== SM 18:2;O2/22:0 ==

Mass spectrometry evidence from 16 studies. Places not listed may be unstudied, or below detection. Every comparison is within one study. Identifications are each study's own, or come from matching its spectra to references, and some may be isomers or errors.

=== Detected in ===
* blood plasma (Mus musculus)	4 studies
* blood plasma (Homo sapiens)	3 studies
* heart (Mus musculus)	2 studies
* dried blood spots (Homo sapiens)	1 study
* blood serum (Homo sapiens)	1 study
* Jurkat cells (Homo sapiens)	1 study
* activated T cell blasts (Homo sapiens)	1 study
* HT-1080 cells (Homo sapiens)	1 study
* brain (Mesocricetus auratus)	1 study
* eye (Mus musculus)	1 study
* kidney (Mus musculus)	1 study
* lung (Mus musculus)	1 study
* lung (Mus musculus with Mycobacterium tuberculosis)	1 study
* heart ventricle (Mus musculus)	1 study

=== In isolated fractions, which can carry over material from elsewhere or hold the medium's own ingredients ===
* skeletal muscle, mitochondria (Homo sapiens)	1 study
* kidney cortex, mitochondria (Rattus norvegicus)	1 study

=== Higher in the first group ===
* ventricles of 26-week-old female mice; dilated cardiomyopathy vs non-transgenic, both on standard chow: 1.8x (n=8)

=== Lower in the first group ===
* blood plasma of 26-week-old female mice; alkylglycerol diet vs standard chow, in dilated cardiomyopathy: 1.7x (n=7)
* blood plasma of 26-week-old female mice; alkylglycerol diet vs standard chow, in non-transgenic mice: 2.6x (n=11)
* blood plasma of adult male FVB/NJ mice; streptozotocin-induced diabetes (16 weeks) vs non-diabetic vehicle: 2.2x (n=6)
* hearts (ventricles) of adult male FVB/N mice; swim training (4 weeks) vs non-swimming: 1.6x (n=6)